## Proteins co-purifying with YFP-tagged SWI3D from Arabidopsis thaliana seedlings

SWI3D is one of four Arabidopsis SWI3 scaffold subunits of SWI/SNF chromatin remodelling complexes. Three-week-old plants expressing a complementing SWI3D-YFP fusion were extracted and the tagged protein captured on GFP-Trap beads. The pull-downs were compared with those from wild-type plants expressing YFP alone.

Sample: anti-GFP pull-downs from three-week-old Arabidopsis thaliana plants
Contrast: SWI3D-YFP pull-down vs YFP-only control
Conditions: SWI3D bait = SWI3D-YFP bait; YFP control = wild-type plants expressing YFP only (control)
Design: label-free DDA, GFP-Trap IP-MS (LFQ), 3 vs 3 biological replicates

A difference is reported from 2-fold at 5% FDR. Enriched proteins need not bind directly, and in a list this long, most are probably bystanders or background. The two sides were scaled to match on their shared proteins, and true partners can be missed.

Of 1218 proteins compared, 135 were enriched.

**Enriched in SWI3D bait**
Gene	Protein name	Fold
SWI3D	SWI/SNF complex subunit SWI3D	1100000×
At5g14170	SWI/SNF complex component SNF12 homolog	8100×
SYD	Chromatin structure-remodeling complex protein SYD	1900×
ARP7	Actin-related protein 7	630×
ARP4	Actin-related protein 4	450×
LFR	Armadillo repeat-containing protein LFR	390×
AT5G55210.1		57×
At4g22690	Putative cytochrome P450 protein	12×
At1g58025	DNA-binding bromodomain-containing protein	8.7×
KAS1	3-oxoacyl-[acyl-carrier-protein] synthase I, chloroplastic	8×
At1g52360	Coatomer subunit beta'-2	7.8×
accD	Acetyl-coenzyme A carboxylase carboxyl transferase subunit beta, chloroplastic	7.6×
AT1G74730.1		7.1×
At3g59780	Rhodanese/Cell cycle control phosphatase superfamily protein	6.7×
LACS4	Long chain acyl-CoA synthetase 4	6.2×
STR10	Rhodanese-like domain-containing protein 10	6×
GBSS1	Granule-bound starch synthase 1, chloroplastic/amyloplastic	5.9×
BOU	Mitochondrial carnitine/acylcarnitine carrier-like protein	5.1×
ACR11	ACT domain-containing protein ACR11	4.8×
FFC	Signal recognition particle subunit SRP54, chloroplastic	4.7×
CYP83A1	Cytochrome P450 83A1	4.7×
RACK1A	Small ribosomal subunit protein RACK1z	4.5×
GRF4	14-3-3-like protein GF14 phi	4.4×
PAP3	Probable plastid-lipid-associated protein 3, chloroplastic	4.3×
RPN3A	26S proteasome non-ATPase regulatory subunit 3 homolog A	4.3×
RPT6A/RPT6B	26S proteasome regulatory subunit 8 homolog A	4.1×
RPT4B	26S proteasome regulatory subunit S10B homolog B	4.1×
ATPC	ATP synthase subunit gamma, mitochondrial	4×
TMN8/TMN9	Transmembrane 9 superfamily member 8	3.9×
At1g09620	Leucine--tRNA ligase, cytoplasmic	3.9×
EMB86	Alanine--tRNA ligase, chloroplastic/mitochondrial	3.9×
PUMP1	Mitochondrial uncoupling protein 1	3.8×
MS2	5-methyltetrahydropteroyltriglutamate--homocysteine methyltransferase 2	3.6×
APXT	L-ascorbate peroxidase T, chloroplastic	3.6×
At1g06690	Uncharacterized oxidoreductase At1g06690, chloroplastic	3.6×
TUBB7	Tubulin beta-7 chain	3.4×
ACR12	ACT domain-containing protein ACR12	3.4×
GET3A	ATPase GET3A	3.4×
RPN2	Dolichyl-diphosphooligosaccharide--protein glycosyltransferase subunit 2	3.3×
PECT1	Ethanolamine-phosphate cytidylyltransferase	3.3×
APA1	Aspartic proteinase A1	3.3×
At2g27730	Uncharacterized protein At2g27730, mitochondrial	3.3×
ndhH	NAD(P)H-quinone oxidoreductase subunit H, chloroplastic	3.2×
PDH2	Pyruvate dehydrogenase E1 component subunit beta-1, mitochondrial	3.2×
RABC1	Ras-related protein RABC1	3.2×
PAP1	Probable plastid-lipid-associated protein 1, chloroplastic	3.2×
MPT3	Mitochondrial phosphate carrier protein 3, mitochondrial	3.2×
At3g61870	Plant/protein	3.2×
RACK1C	Small ribosomal subunit protein RACK1x	3.2×
At1g52510	(thale cress) hypothetical protein	3.1×
ABCF1	ABC transporter F family member 1	3×
MPPbeta	Probable mitochondrial-processing peptidase subunit beta, mitochondrial	3×
At2g21960	Expressed protein	3×
CYP97B3	Cytochrome P450 97B3, chloroplastic	3×
At5g36230	ARM repeat superfamily protein	2.9×
PED1	3-ketoacyl-CoA thiolase 2, peroxisomal	2.8×
OVA6	Proline--tRNA ligase, chloroplastic/mitochondrial	2.8×
ABCI6	ABC transporter I family member 6, chloroplastic	2.8×
At1g23190	Probable phosphoglucomutase, cytoplasmic 1	2.7×
EIF2B	Eukaryotic translation initiation factor 2 subunit beta	2.7×
EXO	Protein EXORDIUM	2.7×
TUBB9	Tubulin beta-9 chain	2.7×
PHOT1	Phototropin-1	2.6×
TUBB6	Tubulin beta-6 chain	2.6×
MPPalpha1	Probable mitochondrial-processing peptidase subunit alpha-1, mitochondrial	2.6×
At1g71500	Uncharacterized protein At1g71500	2.6×
HXK1	Hexokinase-1	2.6×
TIC110	Protein TIC110, chloroplastic	2.6×
DIT2-1	Dicarboxylate transporter 2.1, chloroplastic	2.6×
LHCB1.3	Chlorophyll a-b binding protein 1, chloroplastic	2.6×
RABG3F/RABG3C/RABG3D/…	Ras-related protein RABG3f	2.5×
RABB1C	Ras-related protein RABB1c	2.5×
GGP1	Gamma-glutamyl peptidase 1	2.5×
CPEFG	Elongation factor G, chloroplastic	2.5×
At4g30010	AT4g30010/F6G3_40	2.5×
RABA1F	Ras-related protein RABA1f	2.5×
At4g34450	Coatomer subunit gamma	2.4×
POP2	Gamma-aminobutyrate transaminase POP2, mitochondrial	2.4×
THFS	Formate--tetrahydrofolate ligase	2.4×
PGRL1A	PGR5-like protein 1A, chloroplastic	2.4×
PAP2	Probable plastid-lipid-associated protein 2, chloroplastic	2.4×
CBSX3	CBS domain-containing protein CBSX3, mitochondrial	2.4×
CCD1	Carotenoid 9,10(9',10')-cleavage dioxygenase 1	2.3×
PSBS	Photosystem II 22 kDa protein, chloroplastic	2.3×
RD21A	Cysteine proteinase RD21A	2.3×
AMY3	Alpha-amylase 3, chloroplastic	2.3×
AKR2A	Ankyrin repeat domain-containing protein 2A	2.3×
CLPR2	ATP-dependent Clp protease proteolytic subunit-related protein 2, chloroplastic	2.3×
RABE1A	Ras-related protein RABE1a	2.3×
CEQORH	Chloroplast envelope quinone oxidoreductase homolog	2.3×
HCF244	Protein HIGH CHLOROPHYLL FLUORESCENCE PHENOTYPE 244, chloroplastic	2.3×
NCL	Sodium/calcium exchanger NCL	2.2×
AMC4	Metacaspase-4	2.2×
At1g70730	Probable phosphoglucomutase, cytoplasmic 2	2.2×
GLYR1	Glyoxylate/succinic semialdehyde reductase 1	2.1×
AVP1	Pyrophosphate-energized vacuolar membrane proton pump 1	2.1×
RPP2B	Large ribosomal subunit protein P2y	2.1×
At4g32260	ATPase b'-subunit	2.1×
HSP90-7	Endoplasmin homolog	2×
STR4	Rhodanese-like domain-containing protein 4, chloroplastic	2×

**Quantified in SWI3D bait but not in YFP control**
Gene	Description	Replicates detected
SOT17/SOT18	Cytosolic sulfotransferase 17	3/3
At4g22320	Golgin family A protein	3/3
At3g17020	AT3g17020/K14A17_14	3/3
PSAO	Photosystem I subunit O	3/3
FTSZ1	Cell division protein FtsZ homolog 1, chloroplastic	3/3
PP2AA3	Serine/threonine-protein phosphatase 2A 65 kDa regulatory subunit A gamma isoform	3/3
RH8	DEAD-box ATP-dependent RNA helicase 8	3/3
MPC1	Mitochondrial pyruvate carrier 1	3/3
At5g42765	Uncharacterized protein	3/3
At5g39410	Probable mitochondrial saccharopine dehydrogenase-like oxidoreductase At5g39410	3/3
At1g29470	Probable methyltransferase PMT24	3/3
GSTU13	Glutathione S-transferase U13	3/3
LTP4	Non-specific lipid-transfer protein 4	3/3
PAP9	Probable plastid-lipid-associated protein 9, chloroplastic	3/3
PP2AA2	Serine/threonine-protein phosphatase 2A 65 kDa regulatory subunit A beta isoform	3/3
IDH1/IDH2	Isocitrate dehydrogenase [NAD] regulatory subunit 1, mitochondrial	3/3
At3g48140	(thale cress) hypothetical protein	3/3
RPN7	26S proteasome non-ATPase regulatory subunit 6 homolog	3/3
RPL37AC/RPL37AB	Large ribosomal subunit protein eL43y	3/3
AT4G12320.1		3/3
RH38	DEAD-box ATP-dependent RNA helicase 38	3/3
BXL1	Beta-D-xylosidase 1	3/3
PHOT2	Phototropin-2	3/3
CYT1/At3g55590	Mannose-1-phosphate guanylyltransferase 1	3/3
rpl23-A	Large ribosomal subunit protein uL23cz/uL23cy	3/3
GC1	Epimerase family protein SDR39U1 homolog, chloroplastic	3/3
HAT	Zinc finger BED domain-containing protein DAYSLEEPER	3/3
RABB1B	Ras-related protein RABB1b	3/3
CCD4	Probable carotenoid cleavage dioxygenase 4, chloroplastic	3/3
PER31	Peroxidase 31	3/3
RPL21	Large ribosomal subunit protein bL21c	3/3
AT2G23670.1		3/3
PYRB	Aspartate carbamoyltransferase, chloroplastic	3/3
LRR-RLK	Probable leucine-rich repeat receptor-like serine/threonine-protein kinase At3g14840	3/3
RPN9A	26S proteasome non-ATPase regulatory subunit 13 homolog A	3/3

Besides the bait, the strongest partners are the SYD ATPase, SWP73B, ARP7, ARP4 and LFR, a set typical of the SYD-associated SWI/SNF complex. A bromodomain-containing protein enriched about nine-fold is also a known SWI/SNF subunit. Plastid lipid-synthesis enzymes, proteasome subunits and other proteins enriched less than about ten-fold are more plausibly background than complex members.